# gss, Glutathione synthetase in Danio rerio [F1RC64]

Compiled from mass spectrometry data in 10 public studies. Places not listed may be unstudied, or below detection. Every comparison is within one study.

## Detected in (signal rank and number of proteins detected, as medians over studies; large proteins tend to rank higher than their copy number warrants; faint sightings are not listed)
eye: rank 940 of 2700 (1 study)
sperm: rank 1500 of 4700 (1 study)
liver: rank 1900 of 5200 (1 study)
endothelial cells: rank 1200 of 2000 (1 study)
atrium: rank 2200 of 5300 (1 study)
ventricle: rank 2600 of 5000 (1 study)
larva: rank 2900 of 6000 (1 study)
embryo: rank 2400 of 3800 (1 study)
larval trunk: rank 3300 of 6800 (1 study)
PAC2 cells: rank 3300 of 6400 (1 study)

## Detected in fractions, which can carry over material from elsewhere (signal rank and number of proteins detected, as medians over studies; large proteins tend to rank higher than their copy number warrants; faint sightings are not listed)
lens, cortex: rank 270 of 1600 (1 study)
lens, nucleus: rank 280 of 1500 (1 study)

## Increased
zebrafish PAC2 embryonic cell line cultured cells; day 18 (early stationary phase) vs day 7 (mid-exponential phase): 1.8× (n=3)